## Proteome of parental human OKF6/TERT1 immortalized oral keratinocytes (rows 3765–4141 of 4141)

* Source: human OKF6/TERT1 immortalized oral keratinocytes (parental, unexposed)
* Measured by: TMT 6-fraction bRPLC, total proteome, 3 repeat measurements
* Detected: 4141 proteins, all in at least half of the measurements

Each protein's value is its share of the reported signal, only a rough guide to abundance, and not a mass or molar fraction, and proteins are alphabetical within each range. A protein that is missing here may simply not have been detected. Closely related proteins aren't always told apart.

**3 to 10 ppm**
* ABI2, abl interactor 2 isoform X1 [XP_005246274.1]
* ACBD5, acyl-CoA-binding domain-containing protein 5 isoform X1 [XP_016872373.1]
* ACBD6, Acyl-CoA-binding domain-containing protein 6 [Q9BR61]
* ADD3, Gamma-adducin [Q9UEY8]
* ADGRE5, Adhesion G protein-coupled receptor E5 [P48960]
* AGPAT5, 1-acyl-sn-glycerol-3-phosphate acyltransferase epsilon [Q9NUQ2]
* AKR1C1, Aldo-keto reductase family 1 member C1 [Q04828]
* AKR1C3, Aldo-keto reductase family 1 member C3 [P42330]
* ALDH1A2, Retinal dehydrogenase 2 [O94788]
* ALKBH5, RNA demethylase ALKBH5 [Q6P6C2]
* AMDHD2, N-acetylglucosamine-6-phosphate deacetylase [Q9Y303]
* ANAPC1, anaphase-promoting complex subunit 1 isoform X1 [XP_011509935.1]
* ANO1, anoctamin-1 isoform X1 [XP_011543423.1]
* ANO6, Anoctamin-6 [Q4KMQ2]
* ANXA6, Annexin A6 [P08133]
* AP5B1, AP-5 complex subunit beta-1 [Q2VPB7]
* ARAP1, Arf-GAP with Rho-GAP domain, ANK repeat and PH domain-containing protein 1 [Q96P48]
* ARAP3, Arf-GAP with Rho-GAP domain, ANK repeat and PH domain-containing protein 3 [Q8WWN8]
* ARHGAP10, Rho GTPase-activating protein 10 [A1A4S6]
* ARHGEF16, rho guanine nucleotide exchange factor 16 isoform X1 [XP_016856538.1]
* ARIH2, E3 ubiquitin-protein ligase ARIH2 isoform X1 [XP_011531567.1]
* ASS1, argininosuccinate synthase isoform X1 [XP_011517007.1]
* ATP5F1C, ATP synthase F(1) complex subunit gamma, mitochondrial [P36542]
* ATP6AP1, V-type proton ATPase subunit S1 [Q15904]
* BAG1, BAG family molecular chaperone regulator 1 [Q99933]
* BAZ2A, bromodomain adjacent to zinc finger domain protein 2A isoform X4 [XP_011536102.1]
* BCKDHA, 2-oxoisovalerate dehydrogenase subunit alpha, mitochondrial [P12694]
* BCKDHB, 2-oxoisovalerate dehydrogenase subunit beta, mitochondrial [P21953]
* BNC1, Zinc finger protein basonuclin-1 [Q01954]
* BRD2, Bromodomain-containing protein 2 [P25440]
* BRD8, bromodomain-containing protein 8 isoform X1 [XP_005271912.1]
* BSDC1, BSD domain-containing protein 1 isoform X2 [XP_005271043.1]
* C2CD2, C2 domain-containing protein 2 isoform X1 [XP_011527824.1]
* C7orf25, UPF0415 protein C7orf25 [Q9BPX7]
* CACTIN, Splicing factor Cactin [Q8WUQ7]
* CADPS, calcium-dependent secretion activator 1 isoform X1 [XP_016862847.1]
* CALD1, Caldesmon [Q05682]
* CARNMT1, Carnosine N-methyltransferase [Q8N4J0]
* CCDC43, Coiled-coil domain-containing protein 43 [Q96MW1]
* CDC42BPA, serine/threonine-protein kinase MRCK alpha isoform X1 [XP_011542608.1]
* CDK5RAP1, Mitochondrial tRNA methylthiotransferase CDK5RAP1 [Q96SZ6]
* CEP170, centrosomal protein of 170 kDa isoform X6 [XP_011542643.1]
* CEP295, centrosomal protein of 295 kDa isoform X1 [XP_011541349.1]
* CEP44, Centrosomal protein of 44 kDa [Q9C0F1]
* CHURC1-FNTB, CHURC1-FNTB protein isoform 1 [NP_001189488.1]
* CKAP2, Cytoskeleton-associated protein 2 [Q8WWK9]
* COA6, Cytochrome c oxidase assembly factor 6 homolog [Q5JTJ3]
* COMMD1, COMM domain-containing protein 1 [Q8N668]
* COMMD3, COMM domain-containing protein 3 [Q9UBI1]
* COMMD9, COMM domain-containing protein 9 [Q9P000]
* COX6B1, Cytochrome c oxidase subunit 6B1 [P14854]
* CPT1A, carnitine O-palmitoyltransferase 1, liver isoform isoform X1 [XP_005273819.1]
* CRELD1, cysteine-rich with EGF-like domain protein 1 isoform X1 [XP_011532410.1]
* CSNK1G1, Casein kinase I isoform gamma-1 [Q9HCP0]
* CTH, Cystathionine gamma-lyase [P32929]
* CTU2, Cytoplasmic tRNA 2-thiolation protein 2 [Q2VPK5]
* CUSTOS, Protein CUSTOS [Q96C57]
* CUX1, protein CASP isoform X8 [XP_005250211.1]
* DCAF1, DDB1- and CUL4-associated factor 1 [Q9Y4B6]
* DCAF6, DDB1- and CUL4-associated factor 6 [Q58WW2]
* DCAF8, DDB1- and CUL4-associated factor 8 [Q5TAQ9]
* DCAKD, Dephospho-CoA kinase domain-containing protein [Q8WVC6]
* DDI2, Protein DDI1 homolog 2 [Q5TDH0]
* DDX19A, ATP-dependent RNA helicase DDX19A [Q9NUU7]
* DEF6, Differentially expressed in FDCP 6 homolog [Q9H4E7]
* DGKH, Diacylglycerol kinase eta [Q86XP1]
* DHDH, Trans-1,2-dihydrobenzene-1,2-diol dehydrogenase [Q9UQ10]
* DHFR, Dihydrofolate reductase [P00374]
* DHODH, Dihydroorotate dehydrogenase (quinone), mitochondrial [Q02127]
* DHRS1, Dehydrogenase/reductase SDR family member 1 [Q96LJ7]
* DLG5, Disks large homolog 5 [Q8TDM6]
* DOCK1, dedicator of cytokinesis protein 1 isoform X1 [XP_011537724.1]
* DOCK9, dedicator of cytokinesis protein 9 isoform X5 [XP_006719985.1]
* DVL1, segment polarity protein dishevelled homolog DVL-1 isoform X1 [XP_005244788.1]
* ECD, Protein ecdysoneless homolog [O95905]
* ECE2, endothelin-converting enzyme 2 isoform A [NP_055508.3]
* EDC3, Enhancer of mRNA-decapping protein 3 [Q96F86]
* EDEM3, ER degradation-enhancing alpha-mannosidase-like protein 3 [Q9BZQ6]
* EFR3A, Protein EFR3 homolog A [Q14156]
* EIF4ENIF1, eukaryotic translation initiation factor 4E transporter isoform X1 [XP_006724344.3]
* ELP4, Elongator complex protein 4 [Q96EB1]
* EPG5, ectopic P granules protein 5 homolog isoform X1 [XP_011524424.1]
* ETFDH, Electron transfer flavoprotein-ubiquinone oxidoreductase, mitochondrial [Q16134]
* ETNK1, Ethanolamine kinase 1 [Q9HBU6]
* EXOSC5, Exosome complex component RRP46 [Q9NQT4]
* FAM111A, Serine protease FAM111A [Q96PZ2]
* FAM213A, redox-regulatory protein FAM213A isoform X1 [XP_016872264.1]
* FAM83A, Protein FAM83A [Q86UY5]
* FGD4, FYVE, RhoGEF and PH domain-containing protein 4 isoform X1 [XP_005253361.1]
* FLOT1, Flotillin-1 [O75955]
* FLRT3, Leucine-rich repeat transmembrane protein FLRT3 [Q9NZU0]
* FMNL1, formin-like protein 1 isoform X6 [XP_006722129.1]
* FOSL2, Fos-related antigen 2 [P15408]
* FOXRED1, FAD-dependent oxidoreductase domain-containing protein 1 [Q96CU9]
* FPGT, Fucose-1-phosphate guanylyltransferase [O14772]
* GABPA, GA-binding protein alpha chain [Q06546]
* GALNT6, Polypeptide N-acetylgalactosaminyltransferase 6 [Q8NCL4]
* GATAD2B, Transcriptional repressor p66-beta [Q8WXI9]
* GBP4, Guanylate-binding protein 4 [Q96PP9]
* GCAT, 2-amino-3-ketobutyrate coenzyme A ligase, mitochondrial isoform X1 [XP_016884163.1]
* GCC1, GRIP and coiled-coil domain-containing protein 1 [Q96CN9]
* GCC2, GRIP and coiled-coil domain-containing protein 2 isoform X1 [XP_006712933.1]
* GINS2, DNA replication complex GINS protein PSF2 [Q9Y248]
* GNA12, Guanine nucleotide-binding protein subunit alpha-12 [Q03113]
* GNA15, Guanine nucleotide-binding protein subunit alpha-15 [P30679]
* GOLGA1, Golgin subfamily A member 1 [Q92805]
* GOSR2, Golgi SNAP receptor complex member 2 isoform D [NP_001308062.1]
* GPALPP1, GPALPP motifs-containing protein 1 [Q8IXQ4]
* GPATCH8, G patch domain-containing protein 8 isoform X1 [XP_011522859.1]
* GSK3A, Glycogen synthase kinase-3 alpha [P49840]
* GTF3C3, General transcription factor 3C polypeptide 3 [Q9Y5Q9]
* GUF1, Translation factor GUF1, mitochondrial [Q8N442]
* HAUS6, HAUS augmin-like complex subunit 6 [Q7Z4H7]
* HPS5, Hermansky-Pudlak syndrome 5 protein isoform X1 [XP_011518165.1]
* HS2ST1, Heparan sulfate 2-O-sulfotransferase 1 [Q7LGA3]
* HSPA13, Heat shock 70 kDa protein 13 [P48723]
* HTT, Huntingtin [P42858]
* HYCC1, Hyccin [Q9BYI3]
* INPP4B, type II inositol 3,4-bisphosphate 4-phosphatase isoform X1 [XP_011530693.1]
* INTS5, Integrator complex subunit 5 [Q6P9B9]
* IRAK4, Interleukin-1 receptor-associated kinase 4 [Q9NWZ3]
* ISCA2, Iron-sulfur cluster assembly 2 homolog, mitochondrial [Q86U28]
* IVNS1ABP, influenza virus NS1A-binding protein isoform X1 [XP_011507381.1]
* JUN, Transcription factor Jun [P05412]
* KIAA0930, Uncharacterized protein KIAA0930 [Q6ICG6]
* KIAA1671, Uncharacterized protein KIAA1671 [Q9BY89]
* KIDINS220, Kinase D-interacting substrate of 220 kDa [Q9ULH0]
* KIF15, kinesin-like protein KIF15 isoform X1 [XP_016862373.1]
* KIF1C, Kinesin-like protein KIF1C [O43896]
* KIF20A, Kinesin-like protein KIF20A [O95235]
* KIF21A, Kinesin-like protein KIF21A [Q7Z4S6]
* KIF3A, Kinesin-like protein KIF3A [Q9Y496]
* KIZ, centrosomal protein kizuna isoform X1 [XP_011527598.1]
* KRT72, Keratin, type II cytoskeletal 72 [Q14CN4]
* KTI12, Protein KTI12 homolog [Q96EK9]
* LAMB2, Laminin subunit beta-2 [P55268]
* LAMTOR2, Ragulator complex protein LAMTOR2 [Q9Y2Q5]
* LNPK, Endoplasmic reticulum junction formation protein lunapark [Q9C0E8]
* LOC101060521, DNA-directed RNA polymerase III subunit RPC5 isoform X1 [XP_005276555.2]
* LOC107984058, WAS protein family homolog 6 isoform X1 [XP_016855459.1]
* LPIN1, Phosphatidate phosphatase LPIN1 [Q14693]
* LRRC1, Leucine-rich repeat-containing protein 1 [Q9BTT6]
* LRWD1, Leucine-rich repeat and WD repeat-containing protein 1 [Q9UFC0]
* LZTR1, Leucine-zipper-like transcriptional regulator 1 [Q8N653]
* MAN1A2, Mannosyl-oligosaccharide 1,2-alpha-mannosidase IB [O60476]
* MAN2C1, alpha-mannosidase 2C1 isoform X1 [XP_016877675.1]
* MAP4K2, Mitogen-activated protein kinase kinase kinase kinase 2 [Q12851]
* MAPK13, Mitogen-activated protein kinase 13 [O15264]
* MBD3, Methyl-CpG-binding domain protein 3 [O95983]
* MCCC1, Methylcrotonoyl-CoA carboxylase subunit alpha, mitochondrial [Q96RQ3]
* MCM3AP, Germinal-center associated nuclear protein [O60318]
* MDN1, Midasin [Q9NU22]
* MED1, Mediator of RNA polymerase II transcription subunit 1 [Q15648]
* MED4, Mediator of RNA polymerase II transcription subunit 4 [Q9NPJ6]
* MED6, Mediator of RNA polymerase II transcription subunit 6 [O75586]
* MEN1, menin isoform X1 [XP_016873257.1]
* METTL1, tRNA (guanine-N(7)-)-methyltransferase [Q9UBP6]
* MLH1, DNA mismatch repair protein Mlh1 [P40692]
* MMTAG2, Multiple myeloma tumor-associated protein 2 [Q9BU76]
* MNAT1, CDK-activating kinase assembly factor MAT1 [P51948]
* MORF4L2, Mortality factor 4-like protein 2 [Q15014]
* MPDU1, mannose-P-dolichol utilization defect 1 protein isoform X1 [XP_006721660.1]
* MRI1, Methylthioribose-1-phosphate isomerase [Q9BV20]
* MRM1, rRNA methyltransferase 1, mitochondrial [Q6IN84]
* MRM3, rRNA methyltransferase 3, mitochondrial [Q9HC36]
* MROH1, maestro heat-like repeat-containing protein family member 1 isoform X1 [XP_011515572.1]
* MRPL10, Large ribosomal subunit protein uL10m [Q7Z7H8]
* MTMR12, myotubularin-related protein 12 isoform X1 [XP_011512359.1]
* MYO10, Unconventional myosin-X [Q9HD67]
* MYORG, Myogenesis-regulating glycosidase [Q6NSJ0]
* NAA16, N-alpha-acetyltransferase 16, NatA auxiliary subunit [Q6N069]
* NAT1, arylamine N-acetyltransferase 1 isoform X1 [XP_011542989.1]
* NCAPD3, Condensin-2 complex subunit D3 [P42695]
* NCAPG2, Condensin-2 complex subunit G2 [Q86XI2]
* NCBP3, nuclear cap-binding protein subunit 3 isoform X1 [XP_005256774.1]
* NCDN, Neurochondrin [Q9UBB6]
* NELFE, Negative elongation factor E [P18615]
* NEMP1, nuclear envelope integral membrane protein 1 isoform X1 [XP_011536358.1]
* NF2, Merlin [P35240]
* NFIC, nuclear factor 1 C-type isoform X1 [XP_016882323.1]
* NME3, Nucleoside diphosphate kinase 3 [Q13232]
* NMNAT1, Nicotinamide/nicotinic acid mononucleotide adenylyltransferase 1 [Q9HAN9]
* NOL8, Nucleolar protein 8 [Q76FK4]
* NOLC1, Nucleolar and coiled-body phosphoprotein 1 [Q14978]
* NOP9, nucleolar protein 9 isoform X1 [XP_005267442.1]
* NPEPL1, Probable aminopeptidase NPEPL1 [Q8NDH3]
* NUBP2, Cytosolic Fe-S cluster assembly factor NUBP2 [Q9Y5Y2]
* OAS1, 2'-5'-oligoadenylate synthase 1 [P00973]
* OCRL, inositol polyphosphate 5-phosphatase OCRL-1 isoform c [NP_001305713.1]
* OSBPL11, Oxysterol-binding protein-related protein 11 [Q9BXB4]
* P3H3, Prolyl 3-hydroxylase 3 [Q8IVL6]
* PAFAH1B2, platelet-activating factor acetylhydrolase IB subunit beta isoform X1 [XP_016873329.1]
* PAK1, Serine/threonine-protein kinase PAK 1 [Q13153]
* PANK2, Pantothenate kinase 2, mitochondrial [Q9BZ23]
* PAPSS2, Bifunctional 3'-phosphoadenosine 5'-phosphosulfate synthase 2 [O95340]
* PARD3, Partitioning defective 3 homolog [Q8TEW0]
* PBXIP1, Pre-B-cell leukemia transcription factor-interacting protein 1 [Q96AQ6]
* PHC2, polyhomeotic-like protein 2 isoform X1 [XP_016856003.1]
* PHF2, lysine-specific demethylase PHF2 isoform X1 [XP_005252108.1]
* PIK3CA, Phosphatidylinositol 4,5-bisphosphate 3-kinase catalytic subunit alpha isoform [P42336]
* PKMYT1, Membrane-associated tyrosine- and threonine-specific cdc2-inhibitory kinase [Q99640]
* PLEKHA2, Pleckstrin homology domain-containing family A member 2 [Q9HB19]
* POLR3B, DNA-directed RNA polymerase III subunit RPC2 [Q9NW08]
* POMP, Proteasome maturation protein [Q9Y244]
* POTEJ, POTE ankyrin domain family member J isoform X1 [XP_016860230.1]
* PPIL2, peptidyl-prolyl cis-trans isomerase-like 2 isoform X1 [XP_011528343.1]
* PPL, periplakin isoform X1 [XP_016878863.1]
* PPM1F, Protein phosphatase 1F [P49593]
* PRC1, protein regulator of cytokinesis 1 isoform X1 [XP_011520489.1]
* PRIM2, DNA primase large subunit isoform X1 [XP_016866493.1]
* PRKCZ, protein kinase C zeta type isoform X2 [XP_016857279.1]
* PRKD3, Serine/threonine-protein kinase D3 [O94806]
* PRMT7, protein arginine N-methyltransferase 7 isoform X1 [XP_011521414.1]
* PRPF39, Pre-mRNA-processing factor 39 [Q86UA1]
* PRUNE1, Exopolyphosphatase PRUNE1 [Q86TP1]
* PTAR1, protein prenyltransferase alpha subunit repeat-containing protein 1 isoform X1 [XP_005252033.1]
* PTPN6, Tyrosine-protein phosphatase non-receptor type 6 [P29350]
* QTRT2, Queuine tRNA-ribosyltransferase accessory subunit 2 [Q9H974]
* RAB27B, Ras-related protein Rab-27B [O00194]
* RAB29, Ras-related protein Rab-7L1 [O14966]
* RAB3C, Ras-related protein Rab-3C [Q96E17]
* RAB3D, Ras-related protein Rab-3D [O95716]
* RABL3, rab-like protein 3 isoform X1 [XP_016861716.1]
* RAC3, Ras-related C3 botulinum toxin substrate 3 [P60763]
* RALGPS2, Ras-specific guanine nucleotide-releasing factor RalGPS2 [Q86X27]
* RAP2A, Ras-related protein Rap-2a [P10114]
* RAP2C, Ras-related protein Rap-2c [Q9Y3L5]
* RBM19, Probable RNA-binding protein 19 [Q9Y4C8]
* REEP4, Receptor expression-enhancing protein 4 [Q9H6H4]
* RIMOC1, RAB7A-interacting MON1-CCZ1 complex subunit 1 [A6NDU8]
* RIOX2, Ribosomal oxygenase 2 [Q8IUF8]
* RNF2, E3 ubiquitin-protein ligase RING2 [Q99496]
* RP2, Protein XRP2 [O75695]
* RSL24D1, Probable ribosome biogenesis protein RLP24 [Q9UHA3]
* RTF2, Replication termination factor 2 [Q9BY42]
* SACS, sacsin isoform X1 [XP_005266395.1]
* SCCPDH, Saccharopine dehydrogenase-like oxidoreductase [Q8NBX0]
* SCRN2, Secernin-2 [Q96FV2]
* SDSL, serine dehydratase-like isoform X1 [XP_016874252.1]
* SELENBP1, Methanethiol oxidase [Q13228]
* SF3B4, Splicing factor 3B subunit 4 [Q15427]
* SH3BP4, SH3 domain-binding protein 4 [Q9P0V3]
* SHCBP1, SHC SH2 domain-binding protein 1 [Q8NEM2]
* SHPK, Sedoheptulokinase [Q9UHJ6]
* SHROOM2, Protein Shroom2 [Q13796]
* SLC35F2, Solute carrier family 35 member F2 [Q8IXU6]
* SLC38A2, Sodium-coupled neutral amino acid symporter 2 [Q96QD8]
* SLC38A5, sodium-coupled neutral amino acid transporter 5 isoform X3 [XP_005272754.2]
* SLK, STE20-like serine/threonine-protein kinase [Q9H2G2]
* SMAD5, Mothers against decapentaplegic homolog 5 [Q99717]
* SMC5, Structural maintenance of chromosomes protein 5 [Q8IY18]
* SMG7, protein SMG7 isoform X1 [XP_005245705.1]
* SNAP23, synaptosomal-associated protein 23 isoform X1 [XP_016878181.1]
* SOWAHC, Ankyrin repeat domain-containing protein SOWAHC [Q53LP3]
* SPECC1, cytospin-B isoform X3 [XP_016880808.1]
* SSH1, protein phosphatase Slingshot homolog 1 isoform X1 [XP_011536799.1]
* STAU2, Double-stranded RNA-binding protein Staufen homolog 2 [Q9NUL3]
* STX16, Syntaxin-16 [O14662]
* SYNCRIP, Heterogeneous nuclear ribonucleoprotein Q [O60506]
* TAOK2, serine/threonine-protein kinase TAO2 isoform X1 [XP_011544284.1]
* TCP11L1, T-complex protein 11-like protein 1 isoform X1 [XP_016873478.1]
* TELO2, telomere length regulation protein TEL2 homolog isoform X1 [XP_011521076.1]
* TGFB1I1, Transforming growth factor beta-1-induced transcript 1 protein [O43294]
* TGOLN2, Trans-Golgi network integral membrane protein 2 [O43493]
* TIMELESS, Protein timeless homolog [Q9UNS1]
* TIMM17A, Mitochondrial import inner membrane translocase subunit Tim17-A [Q99595]
* TIMM17B, Mitochondrial import inner membrane translocase subunit Tim17-B [O60830]
* TIMM23, Mitochondrial import inner membrane translocase subunit Tim23 [O14925]
* TMCC3, Transmembrane and coiled-coil domain protein 3 [Q9ULS5]
* TMED1, Transmembrane emp24 domain-containing protein 1 [Q13445]
* TMEM115, Transmembrane protein 115 [Q12893]
* TMEM126B, Complex I assembly factor TMEM126B, mitochondrial [Q8IUX1]
* TMEM205, Transmembrane protein 205 [Q6UW68]
* TMEM68, DGAT1/2-independent enzyme synthesizing storage lipids [Q96MH6]
* TNFRSF10A, Tumor necrosis factor receptor superfamily member 10A [O00220]
* TNS3, tensin-3 isoform X2 [XP_011513778.1]
* TPMT, thiopurine S-methyltransferase isoform X1 [XP_016866730.1]
* TPST1, protein-tyrosine sulfotransferase 1 isoform X1 [XP_005250699.1]
* TRAPPC2, Trafficking protein particle complex subunit 2 [P0DI81]
* TRAPPC5, Trafficking protein particle complex subunit 5 [Q8IUR0]
* TRRAP, Transformation/transcription domain-associated protein [Q9Y4A5]
* TTC7B, tetratricopeptide repeat protein 7B isoform X1 [XP_016876533.1]
* TUBAL3, Tubulin alpha chain-like 3 [A6NHL2]
* UBL7, ubiquitin-like protein 7 isoform X1 [XP_011520426.1]
* UBQLN2, Ubiquilin-2 [Q9UHD9]
* UBXN6, UBX domain-containing protein 6 [Q9BZV1]
* UPF3B, regulator of nonsense transcripts 3B isoform X1 [XP_016885226.1]
* USE1, Vesicle transport protein USE1 [Q9NZ43]
* USP28, ubiquitin carboxyl-terminal hydrolase 28 isoform X1 [XP_005271687.1]
* UTP6, U3 small nucleolar RNA-associated protein 6 homolog [Q9NYH9]
* UXS1, UDP-glucuronic acid decarboxylase 1 [Q8NBZ7]
* VKORC1L1, Vitamin K epoxide reductase complex subunit 1-like protein 1 [Q8N0U8]
* VMA22, Vacuolar ATPase assembly protein VMA22 [Q96NT0]
* VPS11, Vacuolar protein sorting-associated protein 11 homolog [Q9H270]
* VPS18, Vacuolar protein sorting-associated protein 18 homolog [Q9P253]
* VPS41, Vacuolar protein sorting-associated protein 41 homolog [P49754]
* VWA9, von Willebrand factor A domain-containing protein 9 isoform X1 [XP_006720771.1]
* WAC, WW domain-containing adapter protein with coiled-coil [Q9BTA9]
* WBP4, WW domain-binding protein 4 isoform X1 [XP_005266302.1]
* WDR41, WD repeat-containing protein 41 [Q9HAD4]
* WDR47, WD repeat-containing protein 47 isoform X1 [XP_011539331.1]
* WDR89, WD repeat-containing protein 89 isoform X1 [XP_011534685.1]
* WIZ, protein Wiz isoform X1 [XP_005260061.1]
* XPC, DNA repair protein complementing XP-C cells [Q01831]
* YJU2, Splicing factor YJU2 [Q9BW85]
* ZBTB7A, zinc finger and BTB domain-containing protein 7A isoform X1 [XP_005259627.3]
* ZBTB8OS, Protein archease [Q8IWT0]
* ZFC3H1, Zinc finger C3H1 domain-containing protein [O60293]
* ZMYND8, MYND-type zinc finger-containing chromatin reader ZMYND8 [Q9ULU4]
* ZNFX1, NFX1-type zinc finger-containing protein 1 [Q9P2E3]
* ZWILCH, Protein zwilch homolog [Q9H900]

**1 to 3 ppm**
* ACAD10, Acyl-CoA dehydrogenase family member 10 [Q6JQN1]
* AKR1C1, aldo-keto reductase family 1 member C1 isoform X1 [XP_016871280.1]
* AKR1C3, aldo-keto reductase family 1 member C3 isoform 3 [NP_001240838.1]
* ANXA6, annexin A6 isoform X1 [XP_005268489.1]
* AP3M2, AP-3 complex subunit mu-2 [P53677]
* APAF1, Apoptotic protease-activating factor 1 [O14727]
* BACC1, BPTF-associated chromatin complex component 1 [Q8IXM2]
* BAG4, BAG family molecular chaperone regulator 4 [O95429]
* BID, BH3-interacting domain death agonist isoform X1 [XP_016884395.1]
* BRD3, Bromodomain-containing protein 3 [Q15059]
* C12orf57, Protein C10 [Q99622]
* C17orf75, Protein Njmu-R1 [Q9HAS0]
* CASP10, Caspase-10 [Q92851]
* CCDC51, coiled-coil domain-containing protein 51 isoform X1 [XP_011532415.1]
* CCDC8, Coiled-coil domain-containing protein 8 [Q9H0W5]
* DDX19B, ATP-dependent RNA helicase DDX19B isoform X1 [XP_011521134.1]
* DDX28, Probable ATP-dependent RNA helicase DDX28 [Q9NUL7]
* DIAPH2, Protein diaphanous homolog 2 [O60879]
* DPY30, Protein dpy-30 homolog [Q9C005]
* EFNB2, ephrin-B2 isoform X1 [XP_016875895.1]
* FAM21C, WASH complex subunit FAM21C isoform X1 [XP_011537868.1]
* FEZ1, Fasciculation and elongation protein zeta-1 [Q99689]
* FUOM, fucose mutarotase isoform X1 [XP_011537972.1]
* GNL3L, Guanine nucleotide-binding protein-like 3-like protein [Q9NVN8]
* HPS6, BLOC-2 complex member HPS6 [Q86YV9]
* HRNR, Hornerin [Q86YZ3]
* INTS8, Integrator complex subunit 8 [Q75QN2]
* IQGAP3, ras GTPase-activating-like protein IQGAP3 isoform X1 [XP_011507500.1]
* LAGE3, EKC/KEOPS complex subunit LAGE3 [Q14657]
* MED10, Mediator of RNA polymerase II transcription subunit 10 [Q9BTT4]
* MED23, mediator of RNA polymerase II transcription subunit 23 isoform X1 [XP_005267280.1]
* MRPL52, Large ribosomal subunit protein mL52 [Q86TS9]
* MTA3, metastasis-associated protein MTA3 isoform X1 [XP_005264513.1]
* NF1, neurofibromin isoform X1 [XP_006721985.1]
* NOLC1, nucleolar and coiled-body phosphoprotein 1 isoform X1 [XP_005270330.1]
* NSUN5, 28S rRNA (cytosine-C(5))-methyltransferase [Q96P11]
* NUBP1, Cytosolic Fe-S cluster assembly factor NUBP1 [P53384]
* OASL, 2'-5'-oligoadenylate synthase-like protein [Q15646]
* PAXBP1, PAX3- and PAX7-binding protein 1 [Q9Y5B6]
* PIGO, GPI ethanolamine phosphate transferase 3, catalytic subunit [Q8TEQ8]
* POLE2, DNA polymerase epsilon subunit 2 isoform X1 [XP_016876863.1]
* PPP1R14B, Protein phosphatase 1 regulatory subunit 14B [Q96C90]
* PPP4R3B, Serine/threonine-protein phosphatase 4 regulatory subunit 3B [Q5MIZ7]
* RALGAPA1, ral GTPase-activating protein subunit alpha-1 isoform X1 [XP_006720161.1]
* RRM2B, Ribonucleoside-diphosphate reductase subunit M2 B [Q7LG56]
* RRP8, Ribosomal RNA-processing protein 8 [O43159]
* RXRB, Retinoic acid receptor RXR-beta [P28702]
* SBNO1, protein strawberry notch homolog 1 isoform X1 [XP_005253629.1]
* SLAIN2, SLAIN motif-containing protein 2 isoform X1 [XP_005248178.1]
* SLC1A3, Excitatory amino acid transporter 1 [P43003]
* SLC4A1AP, Kanadaptin [Q9BWU0]
* SNIP1, Smad nuclear-interacting protein 1 [Q8TAD8]
* SPG21, Maspardin [Q9NZD8]
* STX4, Syntaxin-4 [Q12846]
* TCF3, transcription factor E2-alpha isoform X1 [XP_011526517.1]
* TERF2, Telomeric repeat-binding factor 2 [Q15554]
* TTC38, Tetratricopeptide repeat protein 38 [Q5R3I4]
* USP13, Ubiquitin carboxyl-terminal hydrolase 13 [Q92995]
* WDR81, WD repeat-containing protein 81 [Q562E7]

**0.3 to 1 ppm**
* ANKS1A, ankyrin repeat and SAM domain-containing protein 1A isoform X1 [XP_011512733.1]
* DIAPH3, Protein diaphanous homolog 3 [Q9NSV4]
* NEFM, Neurofilament medium polypeptide [P07197]
* PTP4A1, Protein tyrosine phosphatase type IVA 1 [Q93096]
* RPF1, Ribosome production factor 1 [Q9H9Y2]
* SNX15, Sorting nexin-15 [Q9NRS6]
* TOR2A, Torsin-2A [Q5JU69]